Dual specificity mitogen-activated protein kinase kinase 2 (Map2k2), Mus musculus [Q63932] (entries 1 to 164 of 328)

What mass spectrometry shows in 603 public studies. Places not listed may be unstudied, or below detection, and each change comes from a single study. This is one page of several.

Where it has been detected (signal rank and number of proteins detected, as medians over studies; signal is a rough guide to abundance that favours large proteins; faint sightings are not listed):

• primary neurons | rank 420 of 9200 (1 study)
• bone marrow inflammatory monocytes | rank 480 of 6700 (1 study)
• pancreatic cancer organoids | rank 470 of 5100 (1 study)
• fetal liver HSPCs | rank 540 of 3800 (1 study)
• spinal cord macrophages | rank 810 of 8400 (1 study)
• cultured microglia | rank 770 of 7000 (1 study)
• E0771 cells | rank 720 of 6000 (1 study)
• bone marrow | rank 920 of 7600 (2 studies, 840 to 1000)
• posterior presomitic mesoderm | rank 930 of 7400 (1 study)
• nucleus accumbens | rank 640 of 3400 (2 studies, 310 to 980)
• reticulocytes | rank 510 of 2000 (1 study)
• pancreas | rank 960 of 7000 (3 studies, 710 to 1300)
• large intestine | rank 1000 of 7300 (1 study)
• anterior presomitic mesoderm | rank 1100 of 7500 (1 study)
• somites | rank 1100 of 7500 (1 study)
• colon (Mus musculus with Citrobacter rodentium) | rank 850 of 4700 (1 study)
• spermatocytes | rank 1000 of 7000 (1 study)
• BV-2 cells | rank 1000 of 6200 (3 studies, 800 to 1400)
• skin fibroblasts | rank 960 of 5400 (1 study)
• LM3 cells | rank 1000 of 5800 (1 study)
• muscle-tendon junction | rank 780 of 3400 (1 study)
• forebrain | rank 1200 of 7600 (1 study)
• Th2 cells | rank 1100 of 7200 (2 studies, 990 to 1300)
• diaphragm | rank 1100 of 6100 (1 study)
• immortalized macrophages | rank 1000 of 4900 (1 study)
• kidney glomerulus | rank 1400 of 8800 (1 study)
• late 2-cell embryo | rank 1100 of 5200 (2 studies, 910 to 1200)
• cytotoxic T cells | rank 1200 of 6600 (5 studies, 1100 to 1900)
• thoracic aorta | rank 1300 of 7900 (1 study)
• primary myoblasts | rank 1200 of 6000 (1 study)
• lens fiber cells | rank 730 of 2300 (1 study)
• small intestine | rank 1200 of 6000 (2 studies, 720 to 1600)
• blood plasma | rank 750 of 2400 (1 study)
• Pfa1 cells | rank 980 of 4100 (1 study)
• B16-F10 cells | rank 1300 of 7400 (1 study)
• rectus femoris muscle | rank 810 of 2700 (1 study)
• peritoneal macrophages | rank 1300 of 6800 (1 study)
• gonadal adipose tissue | rank 1300 of 6400 (1 study)
• hepatocytes | rank 1300 of 5800 (4 studies, 620 to 2800)
• late 1-cell embryo | rank 1200 of 5200 (2 studies, 1000 to 1400)
• Paneth cells (Mus musculus with Salmonella enterica) | rank 1100 of 4600 (1 study)
• Paneth cells | rank 1200 of 4600 (1 study)
• thymus | rank 1500 of 7800 (3 studies, 1400 to 1800)
• MPC3 cells | rank 860 of 2500 (1 study)
• mast cells | rank 1400 of 6600 (1 study)
• embryo head | rank 1500 of 7400 (1 study)
• quadriceps muscle | rank 1100 of 4200 (2 studies, 450 to 1800)
• liver sinusoidal endothelial cells | rank 1400 of 6500 (1 study)
• blood myeloid cells | rank 1400 of 6000 (1 study)
• calvarial osteoblasts | rank 1200 of 4800 (1 study)
• γδT17 cells | rank 1400 of 6100 (1 study)
• AML cells | rank 1400 of 5600 (1 study)
• heart left ventricle | rank 1300 of 5000 (3 studies, 810 to 2100)
• ileum | rank 1100 of 3800 (2 studies, 900 to 1400)
• Hoxb8 progenitor cells | rank 1300 of 4800 (1 study)
• oocytes | rank 840 of 2000 (7 studies, 460 to 1500)
• distal colon | rank 1400 of 6000 (1 study)
• corpus callosum | rank 1300 of 5100 (2 studies, 850 to 1800)
• naive CD8+ T cells | rank 1300 of 4700 (2 studies, 1200 to 1400)
• mIMCD-3 cells | rank 1300 of 5100 (2 studies, 900 to 1800)
• proximal colon | rank 1400 of 5900 (1 study)
• round spermatids | rank 1500 of 6100 (2 studies, 1400 to 1600)
• splenic red pulp macrophages | rank 1500 of 6400 (1 study)
• mini-oocytes | rank 1500 of 6000 (1 study)
• lung tumor-derived cells | rank 820 of 1800 (1 study)
• MII oocytes | rank 1400 of 5200 (3 studies, 1200 to 1400)
• tendon | rank 1200 of 3600 (1 study)
• abscess interface (Mus musculus with Staphylococcus aureus) | rank 920 of 2200 (1 study)
• osteoclasts | rank 1200 of 3400 (1 study)
• Hoxb8-derived neutrophils | rank 1200 of 3900 (1 study)
• hematopoietic progenitor cells | rank 1600 of 6600 (1 study)
• pancreatic cancer cells | rank 1700 of 7100 (1 study)
• gastrocnemius muscle | rank 1200 of 3400 (5 studies, 890 to 1900)
• spinal cord neural stem cells | rank 1500 of 5400 (1 study)
• C2C12 cells | rank 1700 of 6100 (2 studies, 1400 to 1900)
• neural stem cells | rank 1700 of 6000 (2 studies, 1600 to 1800)
• Ba/F3 cells | rank 1500 of 4900 (3 studies, 1400 to 1800)
• reprogrammed hepatocytes | rank 1300 of 3800 (1 study)
• prefrontal cortex | rank 1600 of 5600 (4 studies, 1400 to 4300)
• microglia | rank 1800 of 6700 (6 studies, 810 to 4200)
• submandibular gland | rank 1400 of 3900 (1 study)
• embryonic fibroblasts | rank 1600 of 5300 (24 studies, middle half 1400 to 2000)
• muscle | rank 1300 of 3500 (2 studies, 1100 to 1500)
• NIH-3T3 cells | rank 1600 of 4900 (7 studies, 730 to 2000)
• testis | rank 1800 of 6600 (6 studies, 1200 to 2200)
• spleen | rank 1800 of 6600 (11 studies, middle half 1200 to 1900)
• 8-cell embryo | rank 1400 of 3900 (2 studies, 1200 to 1600)
• skeletal muscle | rank 1400 of 3600 (13 studies, middle half 950 to 1800)
• bone marrow-derived macrophages | rank 1800 of 6200 (8 studies, middle half 1500 to 2200)
• activated B cells | rank 2000 of 7800 (2 studies, 720 to 3300)
• pericytes | rank 1600 of 5000 (1 study)
• visceral adipose tissue | rank 1900 of 6400 (2 studies, 1600 to 2100)
• bone marrow neutrophils | rank 1500 of 4000 (3 studies, 1100 to 2600)
• cecum | rank 1500 of 4200 (1 study)
• CD4+ T cells | rank 2000 of 7100 (7 studies, 920 to 2500)
• B cells | rank 1900 of 6800 (2 studies, 1200 to 2700)
• blood progenitor cells | rank 2100 of 8300 (1 study)
• induced regulatory T cells | rank 1500 of 3800 (1 study)
• sublingual gland | rank 1500 of 3900 (1 study)
• kidney tubules | rank 1900 of 6100 (2 studies, 1200 to 2500)
• hypothalamus | rank 1900 of 6200 (6 studies, 740 to 2000)
• small cell lung cancer cells | rank 1800 of 5700 (1 study)
• full-grown oocytes | rank 1400 of 3200 (2 studies, 1300 to 1400)
• heart | rank 1600 of 4200 (26 studies, middle half 1300 to 1900)
• cortical thymic epithelial cells | rank 1300 of 2900 (1 study)
• neocortex | rank 1700 of 5100 (1 study)
• CD8+ T cells | rank 2000 of 6600 (13 studies, middle half 1800 to 2600)
• lens | rank 1400 of 3100 (2 studies, 1000 to 1700)
• hippocampus | rank 1600 of 4500 (34 studies, middle half 1400 to 2300)
• NSC-34 cells | rank 2000 of 6300 (1 study)
• spleen B cells | rank 1900 of 5900 (2 studies, 1400 to 2400)
• hippocampal neurons | rank 2100 of 7300 (2 studies, 2000 to 2300)
• cancer-associated fibroblasts | rank 1800 of 5500 (1 study)
• CLU177 cells | rank 1600 of 4100 (1 study)
• activated CD4+ T cells | rank 1700 of 4600 (2 studies, 1600 to 1800)
• peripheral nerve | rank 1400 of 2900 (1 study)
• blastocyst | rank 1700 of 4400 (3 studies, 1700 to 1800)
• oocytes and preimplantation embryos | rank 1300 of 2600 (1 study)
• brain | rank 1900 of 5800 (32 studies, middle half 1300 to 2500)
• embryonic cerebral cortex | rank 2000 of 6200 (2 studies, 1600 to 2300)
• IMG microglial cells | rank 2200 of 7700 (2 studies, 2000 to 2400)
• bEnd.3 cells | rank 1900 of 5300 (2 studies, 1600 to 2100)
• GT1-7 cells | rank 1600 of 3700 (1 study)
• Hoxb8-derived macrophages | rank 1700 of 4300 (1 study)
• colon epithelium (Mus musculus with Citrobacter rodentium) | rank 2000 of 6300 (1 study)
• head | rank 2000 of 5800 (1 study)
• liver | rank 1800 of 4900 (79 studies, middle half 1500 to 2200)
• Th17 cells | rank 2000 of 6000 (1 study)
• prostate | rank 1400 of 3100 (2 studies, 1300 to 1600)
• bone marrow pro/pre-B cells | rank 1700 of 4200 (1 study)
• TtT/GF cells | rank 1100 of 2000 (1 study)
• pancreatic islets | rank 2000 of 5900 (5 studies, 770 to 2000)
• lung | rank 2000 of 6000 (16 studies, middle half 1600 to 2800)
• cerebellum | rank 2000 of 6000 (9 studies, middle half 1500 to 2200)
• intestinal organoids | rank 1800 of 4600 (3 studies, 240 to 2000)
• brown adipose tissue | rank 1700 of 4300 (9 studies, middle half 1700 to 2100)
• alveolar macrophages | rank 1700 of 4000 (1 study)
• subcutaneous adipose tissue | rank 2100 of 6200 (2 studies, 2000 to 2200)
• cortical neurons | rank 2000 of 5800 (6 studies, 1300 to 2400)
• soleus muscle | rank 1900 of 4800 (5 studies, 1200 to 2700)
• mammary tumor cells | rank 1400 of 2700 (1 study)
• intestine | rank 2400 of 7600 (3 studies, 1900 to 2500)
• spermatogonia | rank 2100 of 5900 (2 studies, 1300 to 2900)
• RAW264.7 cells | rank 2000 of 5300 (3 studies, 670 to 3500)
• neural retina | rank 2200 of 6200 (2 studies, 1700 to 2700)
• stomach | rank 2400 of 7700 (3 studies, 1000 to 2800)
• striatum | rank 2100 of 5700 (7 studies, 450 to 3200)
• brainstem | rank 2000 of 5000 (2 studies, 1800 to 2100)
• tibialis anterior muscle | rank 1200 of 2000 (3 studies, 740 to 1500)
• bone marrow-derived dendritic cells | rank 1600 of 3200 (1 study)
• pancreatic epithelial cells | rank 2100 of 5400 (1 study)
• iKras PDAC cells | rank 2000 of 5100 (1 study)
• jejunum | rank 2100 of 5400 (3 studies, 1500 to 2300)
• bone marrow monocytes | rank 1800 of 4100 (1 study)
• kidney abscess (Mus musculus with Staphylococcus aureus) | rank 1300 of 2100 (1 study)
• natural killer cells | rank 2000 of 4600 (1 study)
• tail tendon | rank 1400 of 2300 (1 study)
• cortical astrocytes | rank 2400 of 6500 (1 study)
• midbrain | rank 2100 of 5100 (1 study)
• B16 cells | rank 2200 of 5600 (1 study)
• kidney cortex | rank 1200 of 1800 (1 study)
• triceps brachii muscle | rank 1300 of 2000 (1 study)
• cardiomyocytes | rank 2200 of 5800 (2 studies, 1300 to 3100)
• astrocytes | rank 2400 of 6800 (2 studies, 1200 to 3700)